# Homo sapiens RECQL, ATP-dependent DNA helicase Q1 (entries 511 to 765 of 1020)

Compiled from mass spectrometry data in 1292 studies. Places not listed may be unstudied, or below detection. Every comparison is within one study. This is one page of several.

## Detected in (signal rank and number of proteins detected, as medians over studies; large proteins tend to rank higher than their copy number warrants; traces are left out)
- EBC-1 cells | #1400 of 5000 (2 studies, 1300 to 1400)
- diffuse intrinsic pontine glioma cells | #980 of 2600 (1 study)
- skin tumor | #1600 of 6500 (1 study)
- HMEC-1 cells | #1100 of 3300 (1 study)
- RERF-LC-KJ cells | #1100 of 3300 (1 study)
- sonicate fluid | #1000 of 2700 (1 study)
- SKM-1 cells | #1500 of 6000 (1 study)
- SiHa cells (Homo sapiens with Human papillomavirus type 16) | #1200 of 3900 (1 study)
- epidermis | #990 of 2600 (1 study)
- RPTEC/TERT1 cells | #1100 of 3300 (2 studies)
- mature monocyte-derived dendritic cells (Homo sapiens with human herpesvirus 2) | #1200 of 3800 (1 study)
- HEK293T cells | #1400 of 5500 (42 studies, middle half 990 to 2000)
- iPSC-derived skeletal muscle cells | #660 of 1200 (1 study)
- HPAC cells | #1300 of 4300 (2 studies, 1200 to 1300)
- LGG275 astrocytoma cells | #1400 of 5300 (1 study)
- OCI-AML3 cells | #1300 of 4300 (3 studies, 1100 to 1600)
- SK-MEL-239 cells | #1300 of 4700 (1 study)
- B-ALL cells | #840 of 1800 (1 study)
- H441 cells | #1700 of 7600 (3 studies, 1500 to 2400)
- AGS cells | #1400 of 5300 (3 studies, 1200 to 1900)
- dermis | #990 of 2500 (2 studies, 750 to 1200)
- differentiated neurons | #1100 of 3200 (1 study)
- SKOV3-IP1 cells | #1600 of 6300 (1 study)
- HepAD38 cells | #1300 of 4400 (1 study)
- bronchial epithelial cells | #1200 of 3600 (2 studies, 720 to 1700)
- HepG2 cells | #1600 of 6400 (18 studies, middle half 1200 to 2000)
- podocytes | #1000 of 2700 (2 studies, 970 to 1100)
- Mono-Mac-6 cells | #1600 of 6000 (1 study)
- 786-O cells | #930 of 2200 (1 study)
- lung | #1200 of 3400 (9 studies, middle half 840 to 1300)
- HGEK-16 gingival keratinocytes (Homo sapiens with Aggregatibacter aphrophilus) | #1200 of 3300 (1 study)
- organotypic epidermis | #1700 of 6700 (1 study)
- pancreatic duct-like organoids | #1500 of 5200 (2 studies, 1100 to 1800)
- C1R cells | #960 of 2200 (1 study)
- 3D bone model | #1200 of 3300 (1 study)
- SK-OV-3 cells | #1400 of 4800 (3 studies, 1200 to 1700)
- monocyte-derived mature dendritic cells (Homo sapiens with Human alphaherpesvirus 2) | #1300 of 3900 (1 study)
- Flp-In T-REx 293 cells | #1900 of 8300 (1 study)
- MDA-MB-231 cells | #1500 of 5600 (25 studies, middle half 1300 to 2100)
- ventricular zone | #1000 of 2600 (1 study)
- pancreatic tumor stroma | #900 of 1900 (1 study)
- menstrual blood-derived mesenchymal stem cells | #730 of 1300 (1 study)
- kidney tubulointerstitium | #1700 of 6800 (1 study)
- SF188 cells | #1100 of 2800 (1 study)
- MDA-MB-415 cells | #1300 of 4000 (1 study)
- lung adenocarcinoma cells | #1700 of 7100 (2 studies, 860 to 2600)
- H1944 cells | #1100 of 2700 (1 study)
- PLB-985 cells | #1600 of 5900 (1 study)
- pancreatic neuroendocrine neoplasm | #1700 of 7000 (1 study)
- heart left ventricle | #1700 of 6800 (2 studies, 1100 to 2400)
- HFF-1 cells (Homo sapiens with Monkeypox virus) | #1200 of 3000 (1 study)
- rectal cancer | #1300 of 4000 (1 study)
- KG-1a cells | #1600 of 6000 (1 study)
- bone marrow mesenchymal progenitor cells | #1200 of 3500 (1 study)
- breast tumor | #1400 of 4100 (7 studies, 1100 to 2400)
- QH cells | #1300 of 3500 (1 study)
- dermal interstitial fluid | #760 of 1300 (1 study)
- HGEK-16 gingival keratinocytes (Homo sapiens with Aggregatibacter actinomycetemcomitans) | #1200 of 3300 (1 study)
- LS174T cells | #1500 of 4700 (2 studies, 1000 to 1900)
- brain organoids (Homo sapiens with Oropouche virus) | #1500 of 5200 (1 study)
- MCF-7 cells | #1500 of 4600 (28 studies, middle half 1200 to 1700)
- colon cancer cells | #1700 of 6100 (1 study)
- PL45 cells | #1100 of 2500 (1 study)
- thyroid gland | #1400 of 4100 (2 studies, 1200 to 1600)
- myotubes | #1100 of 2500 (3 studies, 380 to 1200)
- SCC13 cells | #1400 of 4400 (1 study)
- low-density neutrophils | #1200 of 3200 (1 study)
- pancreas | #1400 of 4400 (4 studies, 1400 to 1600)
- NT2-D1 cells | #1500 of 4800 (1 study)
- Hs 766T cells | #1100 of 2400 (2 studies, 1000 to 1100)
- bronchial epithelial cells (Homo sapiens with Severe acute respiratory syndrome-related coronavirus) | #1600 of 5400 (1 study)
- NCM460 cells | #810 of 1300 (1 study)
- cortical organoids | #1500 of 4900 (4 studies, 1000 to 2100)
- MO3.13 cells | #910 of 1700 (3 studies, 550 to 920)
- dental pulp stem cells | #1500 of 4400 (1 study)
- MM6 cells | #1700 of 5900 (1 study)
- placental villi (Homo sapiens with Zika virus) | #1300 of 3200 (1 study)
- stem cell-derived cardiomyocyte aggregates | #1400 of 4000 (1 study)
- KG-1 cells | #1700 of 6000 (1 study)
- colorectal tumor | #1400 of 4000 (5 studies, 1000 to 1800)
- THP-1 cells (Homo sapiens with Mycobacterium marinum) | #1200 of 3100 (1 study)
- frontal lobe | #1200 of 3000 (1 study)
- pluripotent stem cells | #1700 of 5600 (1 study)
- Capan-2 cells | #1100 of 2400 (3 studies, 1000 to 1300)
- aortic valve | #1400 of 3800 (1 study)
- NLF cells | #1400 of 3600 (1 study)
- placental villi | #1300 of 3200 (1 study)
- MKN cells | #1100 of 2200 (1 study)
- N/TERT-1 keratinocytes | #1900 of 6900 (1 study)
- PANC-1 and stellate cell co-culture | #1100 of 2200 (1 study)
- GP2d cells | #1800 of 6200 (1 study)
- BE(2)-C cells | #1700 of 5400 (2 studies)
- trophoblast stem cells | #1700 of 5200 (2 studies, 1100 to 2200)
- brown adipocytes | #1300 of 3100 (1 study)
- HCT116 cells | #1800 of 5800 (27 studies, middle half 1400 to 2100)
- OE33 cells | #1600 of 4600 (2 studies, 1000 to 2100)
- monocytes | #1200 of 2800 (3 studies, 680 to 1300)
- HPAF-II cells | #1400 of 3800 (2 studies, 1000 to 1800)
- gastric tumor tissue immune cells | #940 of 1600 (1 study)
- colon | #1500 of 4400 (7 studies, 1400 to 2000)
- oral squamous cell carcinoma | #1600 of 4600 (1 study)
- CHME3 cells | #1400 of 3800 (1 study)
- SW1463 cells | #2200 of 8600 (1 study)
- OVCAR-3 cells | #2200 of 8700 (2 studies, 1500 to 2900)
- breast cell lines | #1100 of 2300 (1 study)
- differentiated neural progenitor cells | #1800 of 5900 (1 study)
- pancreatic tumor epithelium | #1300 of 3200 (1 study)
- colorectal adenoma | #1700 of 5200 (2 studies, 1100 to 2300)
- hESC-derived organoids | #2000 of 7200 (1 study)
- right atrium | #1700 of 5200 (2 studies, 1400 to 2000)
- iPSC-derived neurons | #2000 of 6800 (6 studies, 830 to 3000)
- SUIT-2.028 cells | #1000 of 1700 (1 study)
- iPSC-derived cardiomyocytes | #1900 of 6100 (6 studies, 980 to 3100)
- QBI-293 cells | #2000 of 7000 (1 study)
- left atrium | #1800 of 5300 (1 study)
- epidermis of skin equivalent | #1500 of 3700 (1 study)
- HepaRG cells | #1200 of 2400 (1 study)
- HGEK-16 gingival keratinocytes | #1400 of 3100 (1 study)
- pancreatic islets | #1700 of 4700 (3 studies, 1600 to 2200)
- CaOV3 cells | #1800 of 5000 (1 study)
- dentate gyrus | #1800 of 4900 (1 study)
- ileum | #1500 of 3500 (1 study)
- coronary artery smooth muscle cells | #1500 of 3600 (2 studies)
- pancreatic ductal adenocarcinoma cells | #960 of 1400 (1 study)
- bronchial epithelial cells (Homo sapiens with Severe acute respiratory syndrome coronavirus 2) | #1800 of 5400 (1 study)
- HGEK-16 gingival keratinocytes (Homo sapiens with Aggregatibacter aphrophilus with Aggregatibacter actinomycetemcomitans) | #1500 of 3300 (1 study)
- skull | #1700 of 4200 (2 studies, 1500 to 1800)
- SiHa cells | #970 of 1400 (1 study)
- proximal tubular epithelial cells | #2000 of 6400 (1 study)
- tumor interstitial fluid | #1200 of 2200 (1 study)
- JSQ-3 cells | #1500 of 3300 (1 study)
- HPDE cells | #1300 of 2500 (1 study)
- vertebra | #2000 of 5700 (1 study)
- ascending colon | #1200 of 2300 (1 study)
- THP-1 cells (Homo sapiens with Semliki Forest virus) | #1800 of 4900 (1 study)
- Huh7 xenograft tumor (Homo sapiens with Mus musculus) | #1700 of 4400 (1 study)
- glioblastoma cells | #2100 of 6400 (5 studies, 450 to 2500)
- cardiac organoids | #1900 of 5200 (2 studies, 1600 to 2200)
- muscle-tendon tissue | #1400 of 3000 (1 study)
- kidney organoids | #1600 of 3800 (2 studies, 900 to 2400)
- bronchoalveolar lavage fluid | #1800 of 4600 (1 study)
- anterior lens capsule | #1900 of 5500 (1 study)
- cortical plate | #1300 of 2600 (1 study)
- hTERT-BJ-5ta fibroblasts | #1300 of 2300 (1 study)
- epithelium overlying fibroblastic foci | #1300 of 2500 (1 study)
- intestinal epithelial cell monolayers | #2000 of 5500 (1 study)
- transplanted colon organoids | #1900 of 4700 (1 study)
- iPSC-derived dopaminergic neurons | #2600 of 8800 (1 study)
- CHLA-266 cells | #1400 of 2700 (1 study)
- subcutaneous adipose tissue | #1700 of 3900 (2 studies, 1200 to 2300)
- placenta | #1100 of 1600 (1 study)
- SUIT-2 cells | #1300 of 2300 (2 studies, 1200 to 1500)
- visceral adipose tissue | #1300 of 2400 (2 studies, 1000 to 1600)
- 1411H cells | #1300 of 2100 (1 study)
- CuFi-5 cells | #1700 of 3700 (1 study)
- ABC-1 cells | #1600 of 3300 (1 study)
- Expi293F cells | #1600 of 3400 (1 study)
- colon mucosa | #1800 of 4200 (3 studies, 1200 to 2000)
- ACH-3P cells | #1400 of 2600 (1 study)
- NUGC cells | #1300 of 2200 (1 study)
- pancreatic stroma | #1300 of 2000 (1 study)
- white matter | #2300 of 6900 (1 study)
- colon organoids | #2100 of 5400 (2 studies, 1400 to 2800)
- paraganglioma | #1700 of 3500 (1 study)
- adipocytes | #1700 of 3700 (2 studies, 880 to 2600)
- endometrium | #1800 of 4000 (1 study)
- granulosa cells | #1800 of 4000 (4 studies, 1000 to 2500)
- EGI-1 cells | #2200 of 5800 (1 study)
- nasal epithelium ALI culture (Homo sapiens with Severe acute respiratory syndrome coronavirus 2) | #1900 of 4300 (1 study)
- pelvis | #2100 of 5400 (1 study)
- intracellular in epithelial cells (Pseudomonas aeruginosa with Homo sapiens) | #1900 of 4200 (1 study)
- honeycomb cyst airway | #1700 of 3500 (1 study)
- nasal epithelium ALI culture | #1900 of 4300 (1 study)
- NBL-S cells | #1800 of 3900 (1 study)
- iPSC-derived midbrain dopaminergic neurons | #2400 of 6800 (2 studies, 2100 to 2800)
- mitral valve | #1600 of 3000 (1 study)
- ChiPS4 cells | #1900 of 3900 (1 study)
- blood neutrophils | #1900 of 3900 (8 studies, middle half 1700 to 2100)
- cholangiocytes | #2600 of 7500 (1 study)
- cultured adipocytes | #2300 of 6000 (1 study)
- Purkinje cells | #1800 of 3400 (1 study)
- H1975 cells | #1700 of 3000 (1 study)
- HD-MB03 cells | #2000 of 4300 (2 studies, 1600 to 2400)
- HMC3 cells | #2800 of 8100 (2 studies, 1600 to 3900)
- amnion | #1400 of 2100 (1 study)
- exocrine pancreas parenchyma | #1500 of 2500 (1 study)
- olfactory bulb | #1800 of 3300 (1 study)
- MKN45 cells | #1500 of 2400 (1 study)
- cerebellum | #1900 of 3700 (2 studies, 1600 to 2200)
- kidney | #2000 of 4200 (4 studies, 1100 to 3400)
- C3A cells | #1800 of 3400 (1 study)
- liver | #2200 of 4900 (15 studies, middle half 1500 to 2600)
- femoral artery | #1900 of 3600 (1 study)
- cardiac microtissue | #1800 of 3300 (1 study)
- anus | #1600 of 2600 (1 study)
- neutrophils | #1800 of 3100 (4 studies, 960 to 2200)
- naive pluripotent stem cells | #2100 of 4300 (1 study)
- bile duct | #2200 of 4600 (1 study)
- hepatocyte spheroids | #1800 of 3200 (3 studies, 1700 to 2000)
- left atrial appendage | #1500 of 2200 (1 study)
- jejunal enteroids | #2700 of 6700 (1 study)
- colon submucosa/wall | #1800 of 3000 (1 study)
- brain | #2300 of 5100 (3 studies, 1300 to 3200)
- left ventricle | #2300 of 5000 (5 studies, 1600 to 2900)
- adrenal gland | #2600 of 6300 (3 studies, 1900 to 3200)
- epithelial cells | #1800 of 2900 (1 study)
- HEK293T cells (Homo sapiens with Severe acute respiratory syndrome coronavirus 2) | #2400 of 5200 (1 study)
- skeletal muscle | #2200 of 4200 (5 studies, 2000 to 2500)
- MCF7-TR cells | #1900 of 3100 (1 study)
- left ventricle myocardium | #1800 of 2800 (1 study)
- jejunal enterocytes | #2700 of 6200 (1 study)
- vertebra bone marrow | #2500 of 5400 (1 study)
- neural stem cell spheroids | #1800 of 2600 (1 study)
- PEO1 cells | #2700 of 6300 (1 study)
- MUTZ-3 cells | #2200 of 4200 (1 study)
- HSC-6 cells | #2000 of 3200 (1 study)
- myocardium | #1900 of 2800 (1 study)
- interventricular septum | #2600 of 5400 (1 study)
- meninges | #2000 of 3100 (1 study)
- pelvis bone marrow | #2600 of 5500 (1 study)
- heart | #2400 of 4300 (2 studies, 1900 to 2800)
- OV81.2 cells | #3100 of 7200 (1 study)
- craniopharyngioma | #2200 of 3600 (1 study)
- kidney cortex | #2000 of 3100 (3 studies, 640 to 2100)
- iris | #1900 of 2800 (1 study)
- glioblastoma tumor | #2100 of 3100 (1 study)
- colon goblet cells | #3100 of 6800 (1 study)
- right atrial appendage | #2400 of 3900 (1 study)
- SQ20B cells | #2100 of 3200 (1 study)
- primary hepatocytes | #2800 of 5400 (2 studies, 2700 to 2900)
- skull bone marrow | #2500 of 4300 (1 study)
- skin organoid epidermis | #3300 of 7100 (1 study)
- hepatocytes | #2600 of 4500 (5 studies, 2300 to 3100)
- OE19 cells | #2300 of 3200 (1 study)
- jejunal mucosa | #3200 of 6400 (1 study)
- VL-17A cells | #3100 of 6100 (1 study)
- intestinal organoid monolayers (Homo sapiens with microbial community) | #3200 of 6300 (1 study)
- teratoma | #2400 of 3400 (1 study)
- BeWo b30 cells | #2600 of 4000 (1 study)
- induced hepatocytes | #3200 of 5900 (1 study)
- prefrontal cortex | #3900 of 8500 (1 study)
- pluripotent stem cell-derived neurons | #2700 of 4100 (1 study)
- cerebral cortex | #3500 of 6200 (2 studies)
- kidney tubules | #3200 of 5000 (1 study)
- germinal vesicle oocytes | #3600 of 6000 (1 study)
- CA1 region of hippocampus | #3600 of 5300 (1 study)
- hippocampal graft (Homo sapiens with Mus musculus) | #4400 of 7600 (1 study)
- sperm | #4200 of 6300 (2 studies, 2500 to 5900)

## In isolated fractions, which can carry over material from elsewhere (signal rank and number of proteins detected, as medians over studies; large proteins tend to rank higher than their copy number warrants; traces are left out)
- fibroblasts, nucleus | #110 of 6600 (1 study)
- fibroblasts, nucleus (Homo sapiens with Murine respirovirus) | #120 of 6600 (1 study)
- pancreatic cancer cell lines, culture medium | #160 of 4100 (1 study)
- U2OS cells, nucleus | #190 of 3100 (1 study)
- cancer-associated fibroblasts, culture medium | #270 of 4100 (1 study)
- HEK293F cells, sucrose cushion pellet | #200 of 2000 (1 study)
- lung cancer cell lines, culture medium | #300 of 4100 (1 study)